UAF30 – Upstream activation factor subunit UAF30, Saccharomyces cerevisiae

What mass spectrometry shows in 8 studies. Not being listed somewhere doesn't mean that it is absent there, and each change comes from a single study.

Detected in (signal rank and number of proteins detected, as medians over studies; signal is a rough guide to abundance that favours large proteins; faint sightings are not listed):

  cultured cells | no. 2200 of 3300 (2 studies)

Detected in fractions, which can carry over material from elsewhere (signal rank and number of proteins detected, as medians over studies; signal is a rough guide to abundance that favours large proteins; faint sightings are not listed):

  cultured cells, chromatin | no. 950 of 4300 (2 studies, 940 to 960)

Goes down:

  Zeocin vs untreated, in wild-type cells — chromatin fraction of alpha-factor G1-arrested Saccharomyces cerevisiae cells — 2.2x (n=3)
  8 mM DTT (2 h) vs untreated — whole-cell homogenate of Saccharomyces cerevisiae (strain SSY122) cells grown in SCD medium — quantified only in untreated (n=3)

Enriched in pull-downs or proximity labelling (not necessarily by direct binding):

  telomeric DNA bait vs control DNA bait pull-down — pull-downs with DNA baits from soluble protein extracts of wild-type Saccharomyces cerevisiae cells — 2.7x (n=4)

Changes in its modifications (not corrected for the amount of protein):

  S218 phosphorylation (Q08747): rapamycin for 1 h vs untreated, in npr1 deletion cells — Saccharomyces cerevisiae cells grown in synthetic dextrose complete medium — 1.9x lower (n=3)
  S218 phosphorylation (Q08747): starvation vs exponential growth — Saccharomyces cerevisiae BY4741 cells — 4.1x lower (n=2)
  S223 phosphorylation (Q08747): rapamycin for 1 h vs untreated, in npr1 deletion cells — Saccharomyces cerevisiae cells grown in synthetic dextrose complete medium — 1.5x lower (n=3)
  S223 phosphorylation (Q08747): 8 days of starvation vs exponential growth, both untreated — Saccharomyces cerevisiae cells grown in SD medium — quantified only in exponential untreated (n=3)